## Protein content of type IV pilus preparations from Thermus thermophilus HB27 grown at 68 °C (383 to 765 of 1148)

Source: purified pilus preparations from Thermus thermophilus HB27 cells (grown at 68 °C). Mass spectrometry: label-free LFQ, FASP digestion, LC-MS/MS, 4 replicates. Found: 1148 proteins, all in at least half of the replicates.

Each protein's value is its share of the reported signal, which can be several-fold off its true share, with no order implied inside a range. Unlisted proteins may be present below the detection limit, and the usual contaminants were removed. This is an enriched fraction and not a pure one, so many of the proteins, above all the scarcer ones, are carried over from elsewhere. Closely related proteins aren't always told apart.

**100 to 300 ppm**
gene name	accession	protein name
accA	Q72HS8	Acetyl-coenzyme A carboxylase carboxyl transferase subunit alpha
accD	Q72HS7	Acetyl-coenzyme A carboxylase carboxyl transferase subunit beta
appF	Q72LF7	Oligopeptide transport ATP-binding protein appF
argG	P61526	Argininosuccinate synthase
aroA	Q72LH1	3-phosphoshikimate 1-carboxyvinyltransferase
atpC	Q72J70	V-type ATP synthase subunit C
atpD	Q72J74	V-type ATP synthase subunit D
atpF	Q72J71	V-type ATP synthase subunit F
carB	P96495	Carbamoyl phosphate synthase large chain
ccmE	Q72IU3	Cytochrome c-type biogenesis protein CcmE
dapA	Q72K27	4-hydroxy-tetrahydrodipicolinate synthase
ddl	Q72IA9	D-alanine--D-alanine ligase
dnaA	Q72H87	Chromosomal replication initiator protein DnaA
dsbA	Q72K56	Thiol:disulfide interchange protein dsbA
dxs	Q72H81	1-deoxy-D-xylulose-5-phosphate synthase
fabL	Q72H17	Enoyl-[acyl-carrier-protein] reductase
fbp	Q72K02	Fructose-1,6-bisphosphate aldolase/phosphatase
ffh	Q72JU4	Signal recognition particle protein
gatA	Q72L58	Glutamyl-tRNA(Gln) amidotransferase subunit A
gatC	Q72KC6	Aspartyl/glutamyl-tRNA(Asn/Gln) amidotransferase subunit C
gcvPB	P62030	Probable glycine dehydrogenase (decarboxylating) subunit 2
glgC	Q72G72	Glucose-1-phosphate adenylyltransferase
guaA	Q72IE5	GMP synthase [glutamine-hydrolyzing]
hemC	Q72H57	Porphobilinogen deaminase
hemL	Q72K83	Glutamate-1-semialdehyde 2,1-aminomutase
hesB	Q72I60	HesB protein
hmuT	Q745X6	Hemin-binding periplasmic protein hmuT
leuC	Q72JB3	3-isopropylmalate dehydratase large subunit
livF	Q72J11	Branched-chain amino acid transport ATP-binding protein livF
lysK	Q8VUS5	[LysW]-lysine hydrolase
mgsA	Q72HP3	Methylglyoxal synthase
moxR	Q72IJ7	MoxR-like ATPase
nuoC	Q72GD0	NADH-quinone oxidoreductase subunit C
nuoD	Q72GD1	NADH-quinone oxidoreductase subunit D
obg	Q72HR4	GTPase Obg
parA	Q746H1	Probable plasmid-partitioning protein ParA
pgi	Q72GY6	Glucose-6-phosphate isomerase
pheT	Q72HA0	Phenylalanine--tRNA ligase beta subunit
plsX	Q72HV0	Phosphate acyltransferase
proC	P54893	Pyrroline-5-carboxylate reductase
prs	Q72I58	Ribose-phosphate pyrophosphokinase
purK	Q72LC2	N5-carboxyaminoimidazole ribonucleotide synthase
purM	Q72H76	Phosphoribosylformylglycinamidine cyclo-ligase
purQ	Q72IH9	Phosphoribosylformylglycinamidine synthase subunit PurQ
pyrF	P96076	Orotidine 5'-phosphate decarboxylase
rplF	Q72I19	Large ribosomal subunit protein uL6
rplN	Q72I14	Large ribosomal subunit protein uL14
rplX	Q72I15	Large ribosomal subunit protein uL24
rpsQ	P62658	Small ribosomal subunit protein uS17
rpsR	P62659	Small ribosomal subunit protein bS18
rpsS	P62660	Small ribosomal subunit protein uS19
speA	Q72I55	Biosynthetic arginine decarboxylase
speE	Q72K55	Polyamine aminopropyltransferase
thrS	Q72HH1	Threonine--tRNA ligase
trpB	P16609	Tryptophan synthase beta chain
trpS	Q72JB4	Tryptophan--tRNA ligase
TT_C0037	Q72LM1	PatA-like N-terminal domain-containing protein
TT_C0082	Q72LH7	Leucine-, isoleucine-, valine-, threonine-, and alanine-binding protein
TT_C0135	Q72LC4	Probable coenzyme F390 synthetase/phenylaceate-CoA ligase
TT_C0144	Q72LB5	NADP-dependent malic enzyme
TT_C0160	Q72L99	ADP-ribose pyrophosphatase
TT_C0200	Q72L63	Translocation and assembly module TamB C-terminal domain-containing protein
TT_C0203	Q72L60	Probable small heat shock protein
TT_C0221	Q72L42	Leucine-, isoleucine-, valine-, threonine-, and alanine-binding protein
TT_C0235	Q72L28	Gluconate 5-dehydrogenase
TT_C0269	Q72KZ6	Nucleotidyltransferase
TT_C0301	Q72KL0	Short chain dehydrogenase
TT_C0323	Q72KP2	Uncharacterized protein
TT_C0408	Q72KV7	O-acetyl-L-(Homo)serine sulfhydrylase
TT_C0412	Q72KT0	L-ribulose-phosphate 4-epimerase
TT_C0417	Q72KS5	Protease Do
TT_C0425	Q72KU2	Hypothetical conserved protein
TT_C0490	Q72KI5	Glycosyltransferase
TT_C0594	Q72K24	4-hydroxyphenylacetate 3-monooxygenase
TT_C0615	Q72K03	Sugar-binding protein
TT_C0630	Q72JY8	Putative fructokinase
TT_C0652	Q72JW6	Hypothetical conserved protein
TT_C0698	Q72JS0	Riboflavin synthase alpha chain
TT_C0715	Q72JQ3	Uncharacterized protein
TT_C0757	Q72JL5	Hypothetical conserved protein
TT_C0785	Q72JI7	DNA-dependent DNA polymerase beta chain
TT_C0792	Q72JI0	QAH/OAS sulfhydrylase
TT_C0852	Q72JC6	Acetolactate synthase
TT_C0868	Q72JB1	Putative restriction endonuclease domain-containing protein
TT_C0926	Q72J53	DUF4258 domain-containing protein
TT_C0974	Q72J07	PrcB C-terminal domain-containing protein
TT_C0980	Q72J01	Mannose-6-phosphate isomerase
TT_C0992	Q72IY9	Nucleotidyltransferase
TT_C1029	Q72IV2	PatA-like N-terminal domain-containing protein
TT_C1058	Q72IS4	Cytochrome c-552
TT_C1063	Q72IR9	Phosphoglucomutase/phosphomannomutase
TT_C1089	Q72IP3	Succinate dehydrogenase iron-sulfur subunit
TT_C1111	Q72IM1	Periplasmic serine protease
TT_C1145	Q72II7	Hydrolase
TT_C1158	Q72IH4	Predicted GTPase
TT_C1163	Q72IG9	Putative odidoreductase
TT_C1164	Q72IG8	Uncharacterized protein
TT_C1192	Q72IE0	Propionyl-CoA carboxylase beta chain
TT_C1214	Q72IB8	Proline dehydrogenase
TT_C1235	Q72I97	Nucleoid-associated protein TT_C1235
TT_C1242	Q72I90	GTP cyclohydrolase 1 type 2 homolog
TT_C1253	Q72I79	Histidine nucleotide-binding protein
TT_C1339	Q72HZ3	Na(+)-linked D-alanine glycine permease
TT_C1365	Q72HW7	Hypothetical conserved protein
TT_C1371	Q72HW1	Copper-exporting ATPase
TT_C1373	Q72HV9	Cysteine desulfurase
TT_C1375	Q72HV7	Uncharacterized protein
TT_C1420	Q72HR6	Metal dependent phosphohydrolase
TT_C1427	Q72HQ9	Phosphodiester glycosidase domain-containing protein
TT_C1430	Q72HQ6	AAA+ ATPase domain-containing protein
TT_C1451	Q72HN5	4a-hydroxytetrahydrobiopterin dehydratase
TT_C1457	Q72HM9	Proline iminopeptidase
TT_C1473	Q72HL4	Muconate cycloisomerase
TT_C1499	Q72HI8	DUF1080 domain-containing protein
TT_C1552	Q72HE1	Acyl-CoA dehydrogenase
TT_C1560	Q72HD3	Corrinoid adenosyltransferase
TT_C1575	Q72HC0	Acyl-CoA dehydrogenase, short-chain specific
TT_C1591	Q72HA4	2-oxoacid-ferredoxin oxidoreductase
TT_C1760	Q72GT8	Hypothetical conserved protein
TT_C1778	Q72GS0	NAD(P) transhydrogenase subunit beta
TT_C1841	Q72GK7	Prepilin-type N-terminal cleavage/methylation domain-containing protein
TT_C1858	Q72GJ0	LAO/AO transport system kinase
TT_C1862	Q72GI6	Hypothetical conserved protein
TT_C1870	Q72GH8	Branched-chain amino acid aminotransferase
TT_C1875	Q72GH3	Galactoside O-acetyltransferase
TT_C1905	Q72GE3	Probable serine protease
TT_C1916	Q72GD2	NADH-quinone oxidoreductase chain E
TT_C1923	Q72GC5	Hypothetical conserved protein
TT_C1928	Q72GC0	Myo-inositol-1(Or 4)-monophosphatase
TT_C1945	Q72GA3	Hypothetical conserved protein
TT_C1975	Q72G73	ATP-dependent protease La
TT_C1986	Q72G62	Geranylgeranyl diphosphate synthetase
TT_P0012	Q746P1	Precorrin-4 C11-methyltransferase
TT_P0043	Q746L0	Metal dependent hydrolase
TT_P0102	Q746F3	Putative hydrolase
TT_P0118	Q746D7	Hypothetical conserved protein
TT_P0160	Q745Z5	Hypothetical conserved protein
TT_P0189	Q745W6	Uncharacterized protein
tyrS	P83453	Tyrosine--tRNA ligase
vdcC	Q72LQ2	VdcC protein

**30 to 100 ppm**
gene	accession	protein name
alaS	P61707	Alanine--tRNA ligase
appA	Q72LG1	Oligopeptide-binding protein appA
argS	Q72GE2	Arginine--tRNA ligase
cinA	Q72HL9	CinA-like protein
cmk	Q72LH0	Cytidylate kinase
coaX	Q72IX3	Type III pantothenate kinase
cobT	Q746P7	Nicotinate-nucleotide--dimethylbenzimidazole phosphoribosyltransferase
cysS	Q72KB0	Cysteine--tRNA ligase
dcd	Q72GI4	Deoxycytidine triphosphate deaminase
def	Q72H33	Peptide deformylase
ecJ	Q72JG9	Single-stranded DNA specific exonuclease RecJ
fmt	Q72H32	Methionyl-tRNA formyltransferase
folD	Q72JL7	Bifunctional protein FolD
glcE	Q72LD1	(S)-2-hydroxy-acid oxidase subunit glcE
glmM	Q72JS7	Phosphoglucosamine mutase
glmU	Q72LP1	Bifunctional protein GlmU
grpE	Q72IK6	Protein GrpE
hemD	Q72II9	Putative uroporphyrinogen-III synthase hemD
hemE	Q72L31	Uroporphyrinogen decarboxylase
hemH	Q72L32	Ferrochelatase
hisH	P61781	Imidazole glycerol phosphate synthase subunit HisH
hisS	P62374	Histidine--tRNA ligase
ilvC	Q72JC8	Ketol-acid reductoisomerase (NADP(+))
ispG	Q72H18	4-hydroxy-3-methylbut-2-en-1-yl diphosphate synthase (flavodoxin)
ldh	P62055	L-lactate dehydrogenase
leuD	Q72JB2	3-isopropylmalate dehydratase small subunit
ligA	Q72JN8	DNA ligase
livG	Q72J12	Branched-chain amino acid transport ATP-binding protein livG
lon1	Q72KS4	Lon protease 1
lysY	O50146	[LysW]-L-2-aminoadipate 6-phosphate reductase
mazG	Q72HB2	MazG protein
mgh	Q72K04	Mannosylglycerate hydrolase
moeA	Q72GF4	Molybdopterin biosynthesis moeA protein
murE	Q72GE4	UDP-N-acetylmuramyl-tripeptide synthetase
mutT	Q72KD5	Phosphohydrolase (MutT/nudix family protein)
nadE	Q72HE9	NH(3)-dependent NAD(+) synthetase
nuoB	Q72GC9	NADH-quinone oxidoreductase subunit B
nuoI	Q72GD6	NADH-quinone oxidoreductase subunit I
paaA	Q72K10	Phenylacetic acid degradation protein paaA
parB	Q746H2	Probable plasmid-partitioning protein ParB
pheS	Q72HA1	Phenylalanine--tRNA ligase alpha subunit
phoH	Q72JT4	PhoH protein
potA	Q72JA3	Spermidine/putrescine transport ATP-binding protein potA
prfA	Q72HB8	Peptide chain release factor 1
purH	Q72K86	Bifunctional purine biosynthesis protein PurH
radA	Q72L87	DNA repair protein RadA
ribA	Q72JS1	Riboflavin biosynthesis protein RibBA
ribD	Q72JR9	Riboflavin biosynthesis protein RibD
rimM	Q72JU7	Ribosome maturation factor RimM
rnpA	Q72LI2	Ribonuclease P protein component
rpmE	Q72JR0	Large ribosomal subunit protein bL31
rpsF	P62666	Small ribosomal subunit protein bS6
rpsH	P62668	Small ribosomal subunit protein uS8
rpsJ	P62653	Small ribosomal subunit protein uS10
rpsK	P62654	Small ribosomal subunit protein uS11
rpsO	P62657	Small ribosomal subunit protein uS15
rpsP	P62238	Small ribosomal subunit protein bS16
rpsT	P62661	Small ribosomal subunit protein bS20
sbcC	Q72J57	Nuclease SbcCD subunit C
sfuC	Q72I66	Iron(III)-transport ATP-binding protein sfuC
sigA	Q72L95	RNA polymerase sigma factor SigA
sodA	P61502	Superoxide dismutase [Mn]
soj	Q72H90	Chromosome-partitioning ATPase Soj
spo0C	Q72H91	Chromosome-partitioning protein Spo0J
thiI	Q72HP1	Probable tRNA sulfurtransferase
thiS	Q72KL7	Sulfur carrier protein ThiS
trmFO	Q72IQ5	Methylenetetrahydrofolate--tRNA-(uracil-5-)-methyltransferase TrmFO
trpA	P16608	Tryptophan synthase alpha chain
trpD	Q72HJ6	Anthranilate phosphoribosyltransferase
tsaD	Q72J91	tRNA N6-adenosine threonylcarbamoyltransferase
tsY	Q72LJ1	Signal recognition particle receptor FtsY
ttuC	Q72J02	Sulfur carrier protein adenylyltransferase
TT_C0003	Q72LQ5	Hypothetical conserved protein
TT_C0008	Q72LQ0	O-sialoglycoprotein endopeptidase
TT_C0031	Q72LM7	UspA domain-containing protein
TT_C0071	Q72LI8	Probable ABC transport protein, ATP-binding component
TT_C0122	Q72LD7	Hypothetical cytosolic protein
TT_C0136	Q72LC3	Hypothetical cytosolic protein
TT_C0159	Q72LA0	Riboflavin biosynthesis protein
TT_C0217	Q72L46	Putative ABC transporter component
TT_C0227	Q72L36	Manganese-binding protein
TT_C0228	Q72L35	Isopentenyl-diphosphate delta-isomerase
TT_C0230	Q72L33	Protoporphyrinogen oxidase
TT_C0270	Q72KZ5	Probable nucleotidyltransferase
TT_C0280	Q72KY5	Lipopolysaccharide N-acetylglucosaminyltransferase
TT_C0282	Q72KY3	Asparagine synthetase
TT_C0286	Q72KX9	Acetyltransferase
TT_C0288	Q72KX7	UDP-N-acetyl-D-mannosamine 6-dehydrogenase
TT_C0305	Q72KK6	Quinone oxidoreductase
TT_C0306	Q72KL5	Putative oxidoreductase
TT_C0307	Q72KL4	Sulfate adenylyltransferase
TT_C0338	Q72KQ0	Leucine-, isoleucine-, valine-, threonine-, and alanine-binding protein
TT_C0365	Q72KH0	Molybdate-binding protein
TT_C0371	Q72KN7	Iron(III) dicitrate-binding protein
TT_C0372	Q72KN6	Serine protease
TT_C0386	Q72KV5	Uncharacterized protein
TT_C0388	Q72KV3	Histidine kinase
TT_C0394	Q72KU7	3-oxoacyl-[acyl-carrier protein] reductase
TT_C0405	Q72KV9	DegV family protein
TT_C0413	Q72KS9	Endo-type 6-aminohexanoate oligomer hydrolase
TT_C0420	Q72KS2	ABC transporter ATP-binding protein (Taurine)
TT_C0439	Q72KJ5	Sua5 protein
TT_C0441	Q72KJ3	Hypothetical conserved protein
TT_C0442	Q72KJ2	Lipoprotein
TT_C0447	Q72KK1	Prephenate dehydrogenase
TT_C0458	Q72KR0	Metallo-beta-lactamase protein
TT_C0476	Q72KI4	Outer membrane protein beta-barrel domain-containing protein
TT_C0510	Q72KD6	4-aminobutyrate aminotransferase
TT_C0514	Q72KD2	Chorismate mutase AroH
TT_C0547	Q72KA0	Hypothetical conserved protein
TT_C0592	Q72K26	2-hydroxyhepta-2,4-diene-1,7-dioate isomerase/5-carboxymethyl-2-oxo-hex-3-ene-1,7-dioate decarboxylase
TT_C0593	Q72K25	5-carboxymethyl-2-hydroxymuconate semialdehyde dehydrogenase
TT_C0627	Q72JZ1	Hypothetical conserved protein
TT_C0638	Q72JY0	Probable ATP-dependent DNA helicase
TT_C0639	Q72JX9	PD-(D/E)XK endonuclease-like domain-containing protein
TT_C0646	Q72JX2	Hypothetical conserved protein
TT_C0675	Q72JU3	Acyl-coenzyme A thioesterase THEM4
TT_C0703	Q72JR5	Xaa-pro aminopeptidase
TT_C0714	Q72JQ4	UDP-N-acetylmuramoyl-tripeptide--D-alanyl-D-alanine ligase
TT_C0728	Q72JP0	Hypothetical conserved protein
TT_C0743	Q72JM9	Hypothetical conserved protein
TT_C0752	Q72JM0	Iron-sulfur binding reductase, putative
TT_C0759	Q72JL3	Biotin carboxyl carrier protein of acetyl-CoA carboxylase
TT_C0808	Q72JG4	Alpha-1,4 glucan phosphorylase
TT_C0830	Q72JE2	Uncharacterized protein
TT_C0851	Q72JC7	Acetolactate synthase small subunit
TT_C0873	Q72JA6	Spermidine/putrescine-binding protein
TT_C0880	Q72J99	HTH hxlR-type domain-containing protein
TT_C0882	Q72J97	Methylmalonyl-CoA mutase
TT_C0912	Q72J67	V-type sodium ATP synthase subunit I
TT_C0913	Q72J66	V-type ATPase subunit
TT_C0921	Q72J58	DUF1887 family protein
TT_C0930	Q72J49	Uncharacterized protein
TT_C0958	Q72J23	Putative 4-hydroxy-4-methyl-2-oxoglutarate aldolase
TT_C0962	Q72J19	Cytochrome c-552
TT_C0971	Q72J10	Dipeptide-binding protein
TT_C0975	Q72J06	Folylpolyglutamate synthase/dihydrofolate synthase
TT_C0981	Q72J00	Mannose-6-phosphate isomerase
TT_C0987	Q72IZ4	Transcriptional regulatory protein
TT_C1001	Q72IY0	Iron-sulfur cluster-binding protein
TT_C1027	Q72IV4	Bifunctional NAD(P)H-hydrate repair enzyme
TT_C1066	Q72IR6	Dodecin
TT_C1095	Q72IN7	ABC transporter ATP-binding protein
TT_C1097	Q72IN5	Cupin type-2 domain-containing protein
TT_C1098	Q72IN4	Putative phosphoribosyl transferase
TT_C1113	Q72IL9	RCK C-terminal domain-containing protein
TT_C1115	Q72IL7	DUF1931 family protein
TT_C1117	Q72IL5	Thioredoxin
TT_C1132	Q72IK0	Arginase
TT_C1144	Q72II8	4-carboxymuconolactone decarboxylase
TT_C1147	Q72II5	Intradiol ring-cleavage dioxygenases domain-containing protein
TT_C1165	Q72IG7	DinB-like domain-containing protein
TT_C1168	Q72IG4	Putative oligoendopeptidase F protein
TT_C1189	Q72IE3	GYD domain-containing protein
TT_C1202	Q72ID0	Transcriptional regulatory protein
TT_C1212	Q72IC0	Glutamate dehydrogenase
TT_C1234	Q72I98	Delta-aminolevulinic acid dehydratase
TT_C1240	Q72I92	DUF3467 domain-containing protein
TT_C1257	Q72I75	Small heat shock protein
TT_C1273	Q72I59	Xaa-Pro aminopeptidase
TT_C1275	Q72I57	Phospholipase
TT_C1281	Q72I51	Cytokinin riboside 5-monophosphate phosphoribohydrolase
TT_C1295	Q72I37	Tetratricopeptide repeat protein
TT_C1355	Q72HX7	Guanosine-3,5-bis(Diphosphate) 3-pyrophosphohydrolase
TT_C1356	Q72HX6	Heavy metal binding protein
TT_C1386	Q72HU8	S1 domain protein
TT_C1401	Q72HT5	High-affinity iron permease
TT_C1413	Q72HS3	Hypothetical conserved protein
TT_C1452	Q72HN4	Acyl-CoA hydrolase
TT_C1459	Q72HM7	L-fuculose phosphate aldolase
TT_C1462	Q72HM4	RNA-binding protein
TT_C1469	Q72HL8	Aminomethyltransferase
TT_C1474	Q72HL3	Hypothetical cytosolic protein
TT_C1486	Q72HK1	Tetratricopeptide repeat protein
TT_C1493	Q72HJ4	Anthranilate synthase component I
TT_C1494	Q72HJ3	Esterase
TT_C1511	Q72HH6	Uncharacterized protein
TT_C1519	Q72HG8	Bis(5-nucleosyl)-tetraphosphatase (Asymmetrical)
TT_C1527	Q72HG0	Transporter
TT_C1536	Q72HF1	CoA-binding domain-containing protein
TT_C1540	Q72HE7	1,4-alpha-glucan branching enzyme
TT_C1555	Q72HD8	Thioredoxin reductase
TT_C1556	Q72HD7	Uncharacterized protein
TT_C1579	Q72HB6	Hypothetical exported protein
TT_C1581	Q72HB4	UPF0145 protein TT_C1581
TT_C1587	Q72HA8	Uncharacterized protein
TT_C1599	Q72H96	TFIIB-type zinc ribbon-containing protein
TT_C1611	Q72H84	Pyruvate kinase
TT_C1612	Q72H83	DUF4139 domain-containing protein
TT_C1634	Q72H61	Inosine-5-monophosphate dehydrogenase
TT_C1644	Q72H51	Abortive infection protein
TT_C1650	Q72H45	Sulfite dehydrogenase
TT_C1655	Q72H40	Putative isochorismatase
TT_C1664	Q72H31	Nucleotide-binding protein TT_C1664
TT_C1688	Q72H07	Glucokinase
TT_C1690	Q72H05	Deacetylase
TT_C1695	Q72H00	Phosphoserine phosphatase
TT_C1697	Q72GZ8	Enoyl-CoA hydratase
TT_C1700	Q72GZ5	Dihydrolipoyl dehydrogenase
TT_C1755	Q72GU3	Hypothetical conserved protein
TT_C1756	Q72GU2	2-oxoisovalerate dehydrogenase subunit beta
TT_C1771	Q72GS7	Hypothetical conserved protein
TT_C1787	Q72GR1	Carboxylic ester hydrolase
TT_C1789	Q72GQ9	Hypothetical conserved protein
TT_C1797	Q72GQ1	Hypothetical conserved protein
TT_C1799	Q72GP9	Protein phosphatase 2C
TT_C1801	Q72GP7	Pyruvate dehydrogenase E1 component
TT_C1807	Q72GP1	Hypothetical conserved protein
TT_C1823	Q72GM5	ATP/GTP hydrolase
TT_C1835	Q72GL3	Molybdopterin converting factor, small subunit
TT_C1840	Q72GK8	Uncharacterized protein
TT_C1842	Q72GK6	Prepilin-type N-terminal cleavage/methylation domain-containing protein
TT_C1844	Q72GK4	Putative ATPase
TT_C1848	Q72GK0	Alanyl-tRNA synthetase related protein
TT_C1859	Q72GI9	Bis(5-nucleosyl)-tetraphosphatase (Asymmetrical)
TT_C1877	Q72GH1	site-specific DNA-methyltransferase (adenine-specific)
TT_C1878	Q72GH0	NurA domain-containing protein
TT_C1879	Q72GG9	Hypothetical cytosolic protein
TT_C1886	Q72GG2	Exopolyphosphatase family protein
TT_C1890	Q72GF8	ABC transporter ATP-binding protein
TT_C1895	Q72GF3	Heat resistant RNA dependent ATPase
TT_C1896	Q72GF2	Transketolase
TT_C1901	Q72GE7	2-nitropropane dioxygenase
TT_C1936	Q72GB2	Tungstate-binding protein
TT_C1938	Q72GB0	L-asparaginase II
TT_C1943	Q72GA5	Lipoprotein
TT_C1947	Q72GA1	Molybdopterin (MPT) converting factor, subunit 2
TT_C1955	Q72G93	Acetyltransferase
TT_P0009	Q746P4	Precorrin-8X methylmutase
TT_P0011	Q746P2	Precorrin-2 C20-methyltransferase
TT_P0017	Q746N6	Uroporphyrin-III C-methyltransferase
TT_P0051	Q746K2	Lipid/polyisoprenoid-binding YceI-like domain-containing protein
TT_P0066	Q746I9	Phytoene dehydrogenase
TT_P0076	Q746H9	Prepilin-type N-terminal cleavage/methylation domain-containing protein
TT_P0077	Q746H8	Prepilin-like protein
TT_P0106	Q746E9	CRISPR system Cms protein Csm5
TT_P0169	Q745Y6	Hypothetical conserved protein
TT_P0199	Q745V6	Uncharacterized protein
TT_P0210	Q745U7	Transposase
upp	Q72J35	Uracil phosphoribosyltransferase
vapC	Q72LD4	Ribonuclease VapC
wbpB	Q72KX8	Lipopolysaccaride biosynthesis protein wbpB
ychF	Q72JF0	Ribosome-binding ATPase YchF